Title: COPZ1 – Coatomer subunit zeta-1, Oryza sativa

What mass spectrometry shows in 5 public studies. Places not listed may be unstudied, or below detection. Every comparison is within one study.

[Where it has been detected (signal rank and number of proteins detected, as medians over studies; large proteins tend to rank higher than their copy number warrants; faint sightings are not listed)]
seed | #1700 of 6000 (1 study)
leaf | #1700 of 5200 (4 studies, 780 to 1900)
shoot (Oryza sativa with Rhizoctonia solani) | #1500 of 4300 (1 study)
shoot | #1500 of 4300 (1 study)